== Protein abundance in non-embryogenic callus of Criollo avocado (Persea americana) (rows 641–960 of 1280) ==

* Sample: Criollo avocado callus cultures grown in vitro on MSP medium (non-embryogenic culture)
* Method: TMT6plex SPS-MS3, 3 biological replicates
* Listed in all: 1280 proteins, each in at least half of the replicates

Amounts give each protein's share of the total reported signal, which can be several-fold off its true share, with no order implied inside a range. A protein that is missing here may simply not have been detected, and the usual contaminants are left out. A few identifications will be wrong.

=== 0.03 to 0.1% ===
Gene or accession	Protein name
AnLuUN000623	HOPM interactor 7
AnLuUN003406	translocon at the inner envelope membrane of chloroplasts 110
AnLuUN004329	transducin family protein / WD-40 repeat family protein
AnLuUN006495	N-acetylglucosamine-1-phosphate uridylyltransferase 1
AnLuUN008365	transportin 1
AnLuUN008405	Zn-dependent exopeptidases superfamily protein
AnLuUN009729	fumarase 1
AnLuUN010137	plastidic GLC translocator
AnLuUN011663	RNA-binding KH domain-containing protein
AnLuUN012495	signal recognition particle-related / SRP-related
AnLuUN016996	Cysteine proteinases superfamily protein
AnLuUN018028	SRP72 RNA-binding domain
AnLuUN021590	transducin family protein / WD-40 repeat family protein
AnLuUN025755	Pyridoxal phosphate (PLP)-dependent transferases superfamily protein
AnLuUN025961	polyamine oxidase 2
AnLuUN027984	PDI-like 5-2
AnLuUN030737	EPS15 homology domain 1
AnLuUN032527	Transducin/WD40 repeat-like superfamily protein
AnLuUN033825	eukaryotic elongation factor 5A-1
AnLuUN037804	Ribosomal L27e protein family
AnLuUN041518	
AnLuUN042785	Plant stearoyl-acyl-carrier-protein desaturase family protein
AnLuUN053043	Ribosomal protein L13 family protein
AnLuUN056332	Nitrilase/cyanide hydratase and apolipoprotein N-acyltransferase family protein
AnLuUN057137	nuclear transport factor 2B
AnLuUN057691	
AnLuUN057894	Aluminium induced protein with YGL and LRDR motifs
AnLuUN064458	membrane-associated progesterone binding protein 3
AnLuUN074821	cytochrome oxidase 2
AnLuUN088718	Kunitz family trypsin and protease inhibitor protein
drymUN000976	Sec23/Sec24 protein transport family protein
drymUN001908	pre-mRNA-processing protein 40A
drymUN003620	P-loop containing nucleoside triphosphate hydrolases superfamily protein
drymUN004166	staurosporin and temperature sensitive 3-like b
drymUN006233	acyl-CoA oxidase 3
drymUN007345	O-Glycosyl hydrolases family 17 protein
drymUN007758	PDI-like 1-6
drymUN009699	allantoinase
drymUN010967	pfkB-like carbohydrate kinase family protein
drymUN012458	51 kDa subunit of complex I
drymUN012483	tryptophan synthase beta-subunit 2
drymUN012901	fumarylacetoacetase, putative
drymUN013105	HXXXD-type acyl-transferase family protein
drymUN013543	eukaryotic translation initiation factor 4A1
drymUN014517	translation elongation factor Ts (EF-Ts), putative
drymUN015286	Transmembrane proteins 14C
drymUN020500	Succinyl-CoA ligase, alpha subunit
drymUN021119	Uncharacterised BCR, YbaB family COG0718
drymUN026870	Protein of unknown function (DUF674)
drymUN029602	Uncharacterised protein family (UPF0172)
drymUN030593	ADP-ribosylation factor-like A1C
drymUN031052	20S proteasome beta subunit D1
drymUN033879	RNA-binding (RRM/RBD/RNP motifs) family protein with retrovirus zinc finger-like domain
drymUN037520	SIN3 associated polypeptide P18
DryUN01010	S-locus lectin protein kinase family protein
DryUN02532	Endomembrane protein 70 protein family
DryUN03236	aspartate kinase 3
DryUN07040	O-Glycosyl hydrolases family 17 protein
DryUN07286	Pyridoxal-dependent decarboxylase family protein
DryUN07947	Phosphoglycerate mutase family protein
DryUN07960	ARM repeat superfamily protein
DryUN08510	oligouridylate binding protein 1B
DryUN08597	ATP-dependent caseinolytic (Clp) protease/crotonase family protein
DryUN10061	Protein of unknown function (DUF3411)
DryUN11317	NAD(P)-linked oxidoreductase superfamily protein
DryUN12638	glycine-rich RNA-binding protein 3
DryUN14134	Zinc-binding dehydrogenase family protein
DryUN17577	glyoxylate reductase 1
DryUN19378	Ras-related small GTP-binding family protein
DryUN20573	RAB GTPase homolog A1C
DryUN26245	Ribosomal protein S4
DryUN30163	Ribosomal protein S19e family protein
FuEuUN004766	receptor-like kinase 1
FuEuUN006405	asparagine synthetase 3
FuEuUN006748	succinate dehydrogenase 1-1
FuEuUN008401	Transmembrane CLPTM1 family protein
FuEuUN008609	L-Aspartase-like family protein
FuEuUN009517	NADH dehydrogenase subunit 9
FuEuUN017898	
FuEuUN020728	alpha/beta-Hydrolases superfamily protein
FuEuUN032879	acyl carrier protein 2
hassUN003682	Trimeric LpxA-like enzyme
hassUN004167	prolyl oligopeptidase family protein
hassUN004174	Chaperone protein htpG family protein
hassUN006406	plastidic pyruvate kinase beta subunit 1
hassUN006541	ATP citrate lyase subunit B 2
hassUN006677	pentatricopeptide (PPR) repeat-containing protein
hassUN008628	glutamate dehydrogenase 1
hassUN012011	NADH:cytochrome B5 reductase 1
hassUN018074	UDP-D-apiose/UDP-D-xylose synthase 2
hassUN021425	ubiquitin family protein
hassUN026759	ACT domain-containing protein
hassUN028475	Ribonuclease III family protein
hassUN039550	translocase outer membrane 20-2
hassUN046939	sterol carrier protein 2
PA10000748_Hass	Ribosomal protein S7e family protein
PA10004810	SERINE CARBOXYPEPTIDASE-LIKE 49
PA10004860_Hass	heat shock protein 70 (Hsp 70) family protein
PA10006175	glutathione S-transferase PHI 9
PA10012881	RNA-binding KH domain-containing protein
PA10015083	P-loop containing nucleoside triphosphate hydrolases superfamily protein
PA10025667_Hass	S-adenosyl-L-methionine-dependent methyltransferases superfamily protein
PA10027886	ARM repeat superfamily protein
PA10034360	acetyl-CoA carboxylase carboxyl transferase subunit beta
SusUN003393	rhamnose biosynthesis 1
SusUN006921	Class-II DAHP synthetase family protein
SusUN009885	eukaryotic initiation factor 4A-III
SusUN012373	Rubredoxin-like superfamily protein
SusUN015467	myo-inositol monophosphatase like 2
SusUN018948	NAD(P)-binding Rossmann-fold superfamily protein
TolUN005584	Peroxidase superfamily protein
TolUN005597	Pyruvate kinase family protein
TolUN007129	3-ketoacyl-acyl carrier protein synthase I
TolUN008152	SKU5 similar 17
TolUN008200	2-oxoacid dehydrogenases acyltransferase family protein
TolUN023854	Cyclophilin-like peptidyl-prolyl cis-trans isomerase family protein
TolUN029283	Glutathione S-transferase family protein
UN00007_Drymifolia	
UN000453_Accession01	Ubiquitin-like superfamily protein
UN001220_Accession01	translocase of the outer mitochondrial membrane 40
UN014280_Accession01	S-methyl-5-thioribose kinase

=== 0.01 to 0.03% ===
Id	Name
AnLuUN001201	splicing factor PWI domain-containing protein / RNA recognition motif (RRM)-containing protein
AnLuUN002840	Transducin/WD40 repeat-like superfamily protein
AnLuUN003219	oxophytodienoate-reductase 3
AnLuUN004722	endomembrane-type CA-ATPase 4
AnLuUN008625	Copper amine oxidase family protein
AnLuUN010084	cycloartenol synthase 1
AnLuUN013096	Nuclear transport factor 2 (NTF2) family protein with RNA binding (RRM-RBD-RNP motifs) domain
AnLuUN013946	phosphatidylserine decarboxylase 2
AnLuUN015316	phenylalanine ammonia-lyase 2
AnLuUN015346	RNA-binding (RRM/RBD/RNP motifs) family protein
AnLuUN017648	ARP protein (REF)
AnLuUN018285	Cobalamin-independent synthase family protein
AnLuUN019625	eukaryotic translation initiation factor SUI1 family protein
AnLuUN022006	endoplasmic reticulum oxidoreductins 1
AnLuUN023439	pigment defective 320
AnLuUN027035	calcium-dependent protein kinase 6
AnLuUN027377	RNA-binding (RRM/RBD/RNP motifs) family protein
AnLuUN027437	pectin methylesterase 1
AnLuUN028617	alanine-2-oxoglutarate aminotransferase 2
AnLuUN028898	vacuolar ATP synthase subunit H family protein
AnLuUN030578	DegP protease 10
AnLuUN031671	peroxisomal adenine nucleotide carrier 1
AnLuUN033157	aspartic proteinase A1
AnLuUN033231	thylakoidal ascorbate peroxidase
AnLuUN034839	UDP-D-glucose/UDP-D-galactose 4-epimerase 1
AnLuUN036311	SPFH/Band 7/PHB domain-containing membrane-associated protein family
AnLuUN039666	PDI-like 1-2
AnLuUN041093	CTC-interacting domain 11
AnLuUN041815	pfkB-like carbohydrate kinase family protein
AnLuUN047458	6-phosphogluconate dehydrogenase family protein
AnLuUN048574	Transducin/WD40 repeat-like superfamily protein
AnLuUN049941	histidine biosynthesis bifunctional protein (HISIE)
AnLuUN050503	Oligosaccharyltransferase complex/magnesium transporter family protein
AnLuUN051192	Tetratricopeptide repeat (TPR)-like superfamily protein
AnLuUN055493	RAB GTPase homolog A4D
AnLuUN055786	NAD(P)-binding Rossmann-fold superfamily protein
AnLuUN057402	pfkB-like carbohydrate kinase family protein
AnLuUN064441	unknown protein
AnLuUN067168	glutathione S-transferase THETA 1
AnLuUN070384	Ribosomal protein L7Ae/L30e/S12e/Gadd45 family protein
AnLuUN082134	Thioredoxin superfamily protein
AnLuUN083866	Ribosomal protein L19e family protein
AnLuUN086135	Small nuclear ribonucleoprotein family protein
drymUN002510	acetyl Co-enzyme a carboxylase carboxyltransferase alpha subunit
drymUN004750	cullin 1
drymUN005604	fatty acid biosynthesis 1
drymUN005615	peptide-N-glycanase 1
drymUN006494	CDPK-related kinase 3
drymUN006522	Phosphoglucomutase/phosphomannomutase family protein
drymUN009247	RNA-binding KH domain-containing protein
drymUN009597	aldehyde dehydrogenase 5F1
drymUN009841	protein phosphatase 5.2
drymUN010339	glutathione reductase
drymUN010624	glutamate decarboxylase
drymUN010804	recA DNA recombination family protein
drymUN010920	Mevalonate/galactokinase family protein
drymUN011288	APS reductase 3
drymUN011724	G-box regulating factor 6
drymUN011878	RAB GTPase homolog E1B
drymUN012527	OSBP(oxysterol binding protein)-related protein 3C
drymUN012919	Copine (Calcium-dependent phospholipid-binding protein) family
drymUN013879	Tetratricopeptide repeat (TPR)-like superfamily protein
drymUN014464	ATP phosphoribosyl transferase 1
drymUN014503	Dihydrolipoamide succinyltransferase
drymUN014732	26S proteasome, regulatory subunit Rpn7
drymUN014922	O-Glycosyl hydrolases family 17 protein
drymUN017681	Calcium-dependent phosphotriesterase superfamily protein
drymUN020482	farnesyl diphosphate synthase 2
drymUN021702	SPFH/Band 7/PHB domain-containing membrane-associated protein family
drymUN023345	FAD/NAD(P)-binding oxidoreductase
drymUN024293	annexin 5
drymUN024470	Peroxidase superfamily protein
drymUN028367	NAD(P)-binding Rossmann-fold superfamily protein
drymUN041474	HSP20-like chaperones superfamily protein
DryUN00182	TOPLESS-related 2
DryUN00351	phosphoenolpyruvate carboxylase 4
DryUN00554	RNA-binding (RRM/RBD/RNP motifs) family protein
DryUN01514	AMP-dependent synthetase and ligase family protein
DryUN01843	hydroxymethylglutaryl-CoA synthase / HMG-CoA synthase / 3-hydroxy-3-methylglutaryl coenzyme A synthase
DryUN04075	proteasome family protein
DryUN04229	fatty acid amide hydrolase
DryUN04247	hexokinase 3
DryUN06103	Aldolase superfamily protein
DryUN07631	P-loop containing nucleoside triphosphate hydrolases superfamily protein
DryUN08148	carbamoyl phosphate synthetase A
DryUN09607	unknown protein
DryUN10903	small nuclear ribonucleoprotein associated protein B
DryUN11548	O-acetylserine (thiol) lyase B
DryUN12037	leucoanthocyanidin dioxygenase
DryUN12331	O-methyltransferase 1
DryUN12404	Protein phosphatase 2C family protein
DryUN12522	homoserine kinase
DryUN13228	NAD(P)-binding Rossmann-fold superfamily protein
DryUN13498	GDSL-like Lipase/Acylhydrolase superfamily protein
DryUN16254	proliferating cell nuclear antigen 2
DryUN16314	general regulatory factor 2
DryUN16787	adenosine kinase
DryUN18134	golgi snare 12
DryUN18345	vesicle-associated membrane protein 721
DryUN18396	xyloglucan endotransglycosylase 6
DryUN18870	evolutionarily conserved C-terminal region 3
DryUN19546	CLP protease P4
DryUN20261	Eukaryotic aspartyl protease family protein
DryUN21941	glutaredoxin 4
DryUN22164	NAD(P)-binding Rossmann-fold superfamily protein
DryUN22234	emp24/gp25L/p24 family/GOLD family protein
DryUN22430	proteasome beta subunit C1
DryUN22649	Protein of unknown function (DUF3411)
DryUN23062	receptor-like protein kinase-related family protein
DryUN25483	Mitochondrial import inner membrane translocase subunit Tim17/Tim22/Tim23 family protein
DryUN26258	Calcium-binding EF-hand family protein
DryUN27845	GroES-like family protein
DryUN27907	Calcium-binding EF hand family protein
DryUN31248	Calcium-dependent lipid-binding (CaLB domain) family protein
FuEuUN001511	villin 3
FuEuUN006225	methylenetetrahydrofolate reductase 2
FuEuUN006658	
FuEuUN006737	heat shock protein 70B
FuEuUN009283	glutathione-disulfide reductase
FuEuUN010942	Nuclear transport factor 2 (NTF2) family protein with RNA binding (RRM-RBD-RNP motifs) domain
FuEuUN011939	DNAJ homologue 3
FuEuUN015737	Protein of unknown function, DUF642
FuEuUN017692	reversibly glycosylated polypeptide 1
FuEuUN019742	signal recognition particle binding
FuEuUN021440	DNA-damage-repair/toleration protein (DRT102)
FuEuUN021589	Ribosomal protein S24/S35, mitochondrial
FuEuUN022504	plastid developmental protein DAG, putative
FuEuUN026614	vacuolar membrane ATPase 10
FuEuUN027530	Translation protein SH3-like family protein
FuEuUN030090	Nucleic acid-binding, OB-fold-like protein
FuEuUN030709	unknown protein
FuEuUN035399	annexin 7
hassUN000056	NAD-dependent malic enzyme 2
hassUN005534	S-adenosyl-L-methionine-dependent methyltransferases superfamily protein
hassUN006884	homologue of NAP57
hassUN007343	TCP-1/cpn60 chaperonin family protein
hassUN009836	Dynamin related protein 4C
hassUN010767	SecY protein transport family protein
hassUN011712	regulatory particle triple-A ATPase 4A
hassUN013244	aspartate aminotransferase
hassUN013742	arginine biosynthesis protein ArgJ family
hassUN013838	glutamine synthetase 2
hassUN014278	aspartate aminotransferase 5
hassUN017844	HOPW1-1-interacting 2
hassUN018468	RNA polymerase I subunit 43
hassUN021786	pyrroline-5- carboxylate (P5C) reductase
hassUN023556	Sugar isomerase (SIS) family protein
hassUN024132	transducin family protein / WD-40 repeat family protein
hassUN028861	lactoylglutathione lyase family protein / glyoxalase I family protein
hassUN032824	Vesicle transport v-SNARE family protein
hassUN034917	actin depolymerizing factor 4
hassUN036909	Chalcone-flavanone isomerase family protein
hassUN040262	alpha-soluble NSF attachment protein 2
hassUN040266	RAB GTPase homolog H1E
hassUN040478	Thioredoxin superfamily protein
hassUN049951	acyl-CoA-binding protein 6
PA10004118	osmotin 34
PA10004120	ubiquitin-specific protease 12
PA10004192	branched-chain amino acid aminotransferase 5 / branched-chain amino acid transaminase 5 (BCAT5)
PA10005605	NAP1-related protein 2
PA10006189	unknown protein
PA10008060	Protein prenylyltransferase superfamily protein
PA10010169	peptidase M20/M25/M40 family protein
PA10013979	lipoxygenase 1
PA10014955	Ras-related small GTP-binding family protein
PA10015114_Hass	ARM repeat superfamily protein
PA10021556	cytochrome P450, family 71, subfamily B, polypeptide 35
PA10024027	Eukaryotic aspartyl protease family protein
PA10024260	H/ACA ribonucleoprotein complex, subunit Gar1/Naf1 protein
PA10028245	Polynucleotide adenylyltransferase family protein
PA10029507_Hass	unknown protein
PA10033553	Tetratricopeptide repeat (TPR)-like superfamily protein
PA10046698_Hass	Glycosyl hydrolase superfamily protein
SusUN000106	UDP-glucose:glycoprotein glucosyltransferases
SusUN010187	mitochondrial ribosomal protein S7
SusUN012411	Transketolase family protein
SusUN016166	unknown protein
SusUN041084	prefoldin 6
SusUN203683	eukaryotic elongation factor 5A-3
TolUN007445	ureidoglycolate amidohydrolase
TolUN009939	eukaryotic translation initiation factor 3E
TolUN011853	ATPase, V0/A0 complex, subunit C/D
TolUN012490	SEC12P-like 2 protein
TolUN021655	succinate dehydrogenase 2-2
TolUN042450	arginine/serine-rich 45
UN000290_Accession02	nucleoporin 155
UN00067_Drymifolia	eukaryotic translation initiation factor 2 (eIF-2) family protein
UN001353_Accession01	tetratricopeptide repeat (TPR)-containing protein
UN002603_Accession02	Raffinose synthase family protein
UN003523_Accession02	P450 reductase 2
UN005206_Accession02	NADP-malic enzyme 3
UN006015_Accession02	UDP-Glycosyltransferase superfamily protein
UN010386_Accession01	glyceraldehyde-3-phosphate dehydrogenase of plastid 1
UN010433_Accession01	Plant invertase/pectin methylesterase inhibitor superfamily
UN016790_Accession01	Oxidoreductase family protein
UN026367_Accession01	P-loop containing nucleoside triphosphate hydrolases superfamily protein
UN030880_Accession01	Protein of unknown function (DUF59)
UN30732_Drymifolia	rotamase CYP 3
UN33444_Drymifolia	Methionine sulfoxide reductase (MSS4-like) family protein